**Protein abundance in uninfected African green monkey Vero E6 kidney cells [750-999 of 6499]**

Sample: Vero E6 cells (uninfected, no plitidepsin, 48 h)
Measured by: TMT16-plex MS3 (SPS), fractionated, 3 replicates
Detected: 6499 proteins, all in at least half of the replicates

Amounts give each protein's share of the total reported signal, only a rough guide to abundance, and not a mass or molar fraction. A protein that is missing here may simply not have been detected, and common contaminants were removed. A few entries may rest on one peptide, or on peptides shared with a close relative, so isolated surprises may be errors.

gene	matched species	abundance (%)
RTN4	Homo sapiens	0.027
PPM1G	Homo sapiens	0.027
PC	Homo sapiens	0.027
SLC25A24	Homo sapiens	0.027
HIP1	Homo sapiens	0.027
KIF13B	Homo sapiens	0.027
FUBP3	Homo sapiens	0.027
CMPK1	Homo sapiens	0.027
QDPR	Homo sapiens	0.027
LSM2	Homo sapiens	0.027
RPL26	Homo sapiens	0.027
EIF2S3	Homo sapiens	0.027
TRAPPC8	Homo sapiens	0.027
SUGP2	Homo sapiens	0.027
HMGB2	Homo sapiens	0.026
NSFL1C	Homo sapiens	0.026
PSME2	Homo sapiens	0.026
SH3GL1	Homo sapiens	0.026
RASA1	Homo sapiens	0.026
ATXN2	Homo sapiens	0.026
FUBP1	Homo sapiens	0.026
FLOT2	Homo sapiens	0.026
PLEKHA5	Homo sapiens	0.026
HSPA2	Homo sapiens	0.026
ERAP1	Homo sapiens	0.026
CRYZ	Homo sapiens	0.026
PTPN1	Homo sapiens	0.026
PI4KA	Homo sapiens	0.026
DDX47	Homo sapiens	0.026
ASRGL1	Macaca fascicularis	0.026
MYO5B	Homo sapiens	0.026
DECR2	Homo sapiens	0.026
PFN2	Homo sapiens	0.026
BLVRA	Homo sapiens	0.026
TRIP12	Homo sapiens	0.026
GPX4	Homo sapiens	0.026
DOCK1	Homo sapiens	0.026
DDX18	Homo sapiens	0.026
TMOD3	Homo sapiens	0.026
FERMT2	Homo sapiens	0.026
RAB1A	Homo sapiens	0.026
MALT1	Homo sapiens	0.026
PNN	Pongo abelii	0.026
ROCK1	Homo sapiens	0.026
PTER	Pongo abelii	0.026
STAU1	Homo sapiens	0.026
SF1	Homo sapiens	0.026
CARMIL1	Homo sapiens	0.026
CAPZA2	Chlorocebus sabaeus	0.026
STUB1	Homo sapiens	0.026
KLC1	Homo sapiens	0.026
CUL4A	Homo sapiens	0.026
SRI	Homo sapiens	0.026
LRBA	Homo sapiens	0.026
FKBP10	Homo sapiens	0.026
UBE2O	Homo sapiens	0.025
LIMS1	Homo sapiens	0.025
RPS28	Homo sapiens	0.025
SRSF9	Homo sapiens	0.025
GCC2	Homo sapiens	0.025
GOLGA3	Homo sapiens	0.025
PSMB1	Homo sapiens	0.025
DGKA	Homo sapiens	0.025
EIF3D	Homo sapiens	0.025
PFAS	Homo sapiens	0.025
JUP	Homo sapiens	0.025
NCAPG	Homo sapiens	0.025
BICC1	Homo sapiens	0.025
PTPN23	Homo sapiens	0.025
PTPRK	Homo sapiens	0.025
PHLDB2	Homo sapiens	0.025
USP39	Homo sapiens	0.025
SIN3A	Homo sapiens	0.025
PCK2	Homo sapiens	0.025
CRYAB	Homo sapiens	0.025
AGL	Homo sapiens	0.025
NPLOC4	Homo sapiens	0.025
ALYREF	Homo sapiens	0.025
CSNK1A1	Homo sapiens	0.025
ARHGAP29	Homo sapiens	0.025
ATP6V1B2	Homo sapiens	0.025
PLS1	Homo sapiens	0.025
USP47	Homo sapiens	0.025
GOLIM4	Homo sapiens	0.025
TIMM44	Homo sapiens	0.025
DOCK7	Homo sapiens	0.025
DYNC1LI1	Homo sapiens	0.025
ATP13A1	Homo sapiens	0.024
SRSF3	Homo sapiens	0.024
PLRG1	Homo sapiens	0.024
CAP2	Homo sapiens	0.024
SCARB2	Homo sapiens	0.024
AIMP1	Homo sapiens	0.024
CCAR1	Homo sapiens	0.024
MAPK1	Homo sapiens	0.024
SWAP70	Homo sapiens	0.024
NUCB2	Homo sapiens	0.024
MIA3	Homo sapiens	0.024
GRN	Homo sapiens	0.024
HSPA4L	Homo sapiens	0.024
UBA6	Homo sapiens	0.024
DIS3	Homo sapiens	0.024
DLGAP4	Homo sapiens	0.024
ASPH	Homo sapiens	0.024
AP2A1	Homo sapiens	0.024
RPS21	Homo sapiens	0.024
ESYT2	Homo sapiens	0.024
SNF8	Homo sapiens	0.024
KDM1A	Homo sapiens	0.024
GLS	Homo sapiens	0.024
BLVRB	Homo sapiens	0.024
CDK5	Homo sapiens	0.024
ELOB	Homo sapiens	0.024
ACSL4	Homo sapiens	0.024
CACYBP	Homo sapiens	0.024
MIF	Homo sapiens	0.024
MTHFD1	Homo sapiens	0.024
TMED2	Homo sapiens	0.024
MYO18A	Homo sapiens	0.024
PLOD3	Pongo abelii	0.024
SNX2	Homo sapiens	0.024
POLR2B	Homo sapiens	0.024
DNMT1	Homo sapiens	0.024
TLN2	Homo sapiens	0.024
SPG7	Homo sapiens	0.024
PLP2	Homo sapiens	0.024
SLC25A10	Homo sapiens	0.024
TXLNA	Homo sapiens	0.024
PSMD14	Homo sapiens	0.023
RAI14	Homo sapiens	0.023
PCMT1	Macaca fascicularis	0.023
COPS4	Homo sapiens	0.023
TRIP10	Pongo abelii	0.023
OCRL	Homo sapiens	0.023
GALE	Homo sapiens	0.023
FUS	Homo sapiens	0.023
ERLIN2	Homo sapiens	0.023
PPID	Homo sapiens	0.023
MLEC	Homo sapiens	0.023
GRPEL1	Homo sapiens	0.023
GUSB	Chlorocebus sabaeus	0.023
RPS6KA3	Homo sapiens	0.023
SQOR	Homo sapiens	0.023
ACSS3	Homo sapiens	0.023
NOP2	Homo sapiens	0.023
MDN1	Homo sapiens	0.023
ARID1A	Homo sapiens	0.023
AGRN	Homo sapiens	0.023
MTA2	Homo sapiens	0.023
PELP1	Homo sapiens	0.023
NUP153	Homo sapiens	0.023
OARD1	Homo sapiens	0.023
SLC4A4	Homo sapiens	0.023
PAICS	Homo sapiens	0.023
RAB3GAP2	Homo sapiens	0.023
NCBP1	Homo sapiens	0.023
ABR	Homo sapiens	0.023
SMARCA4	Homo sapiens	0.023
DNAJA2	Homo sapiens	0.023
DIABLO	Homo sapiens	0.023
RFC2	Homo sapiens	0.023
RTF1	Homo sapiens	0.023
ABCF2	Homo sapiens	0.023
IK	Homo sapiens	0.023
RPL28	Homo sapiens	0.023
ARF4	Homo sapiens	0.023
Ndrg1	Macaca fascicularis	0.023
COPS2	Homo sapiens	0.023
ADD1	Homo sapiens	0.023
MAP2K1	Homo sapiens	0.023
SNW1	Homo sapiens	0.023
DCTN2	Homo sapiens	0.023
EIF3E	Homo sapiens	0.022
CTSL	Chlorocebus sabaeus	0.022
ALDH6A1	Homo sapiens	0.022
HEATR1	Homo sapiens	0.022
ITGB3	Homo sapiens	0.022
IDH3B	Macaca fascicularis	0.022
EIF2A	Homo sapiens	0.022
TBRG4	Homo sapiens	0.022
UFD1	Homo sapiens	0.022
BUB3	Homo sapiens	0.022
UQCRC2	Homo sapiens	0.022
RBM39	Homo sapiens	0.022
TATDN1	Homo sapiens	0.022
CLPB	Homo sapiens	0.022
RNF20	Homo sapiens	0.022
PSME4	Homo sapiens	0.022
PHF3	Homo sapiens	0.022
KIF21A	Homo sapiens	0.022
ACSL3	Pongo abelii	0.022
OGDH	Homo sapiens	0.022
BAIAP2	Homo sapiens	0.022
PSMA4	Homo sapiens	0.022
UBE2L3	Homo sapiens	0.022
TBC1D9B	Homo sapiens	0.022
BPGM	Homo sapiens	0.022
LIG3	Homo sapiens	0.022
SPAG9	Homo sapiens	0.022
SRSF6	Homo sapiens	0.022
DSP	Homo sapiens	0.022
NAA50	Homo sapiens	0.022
EMC1	Homo sapiens	0.022
SSBP1	Homo sapiens	0.022
CLASP1	Homo sapiens	0.022
GSTO1	Homo sapiens	0.022
OPLAH	Homo sapiens	0.022
DDAH1	Homo sapiens	0.022
POLR1A	Homo sapiens	0.022
CALD1	Homo sapiens	0.022
MYO5A	Homo sapiens	0.022
KAT8	Homo sapiens	0.022
PTK2	Homo sapiens	0.022
YME1L1	Homo sapiens	0.022
CARM1	Homo sapiens	0.022
PITPNA	Homo sapiens	0.022
IGFBP3	Homo sapiens	0.022
TUBGCP3	Homo sapiens	0.022
CPOX	Homo sapiens	0.022
MPRIP	Homo sapiens	0.021
NCOR2	Homo sapiens	0.021
MOV10	Homo sapiens	0.021
GAPDH	Homo sapiens	0.021
DHX30	Homo sapiens	0.021
EXOC5	Homo sapiens	0.021
AP1G1	Homo sapiens	0.021
CNBP	Homo sapiens	0.021
TRRAP	Homo sapiens	0.021
PBRM1	Homo sapiens	0.021
ABCD3	Homo sapiens	0.021
SRRM2	Homo sapiens	0.021
HK1	Pongo abelii	0.021
TCERG1	Homo sapiens	0.021
S100A10	Homo sapiens	0.021
CUL5	Homo sapiens	0.021
STIM1	Homo sapiens	0.021
TFRC	Homo sapiens	0.021
ITSN1	Homo sapiens	0.021
SRP68	Homo sapiens	0.021
AKAP9	Homo sapiens	0.021
GALK1	Homo sapiens	0.021
DDOST	Homo sapiens	0.021
TUBB	Homo sapiens	0.021
STAU2	Homo sapiens	0.021
NKRF	Homo sapiens	0.021
DPP3	Homo sapiens	0.021
SF3A3	Homo sapiens	0.021
OAT	Homo sapiens	0.021
RPTOR	Homo sapiens	0.021
HSD17B11	Macaca fascicularis	0.021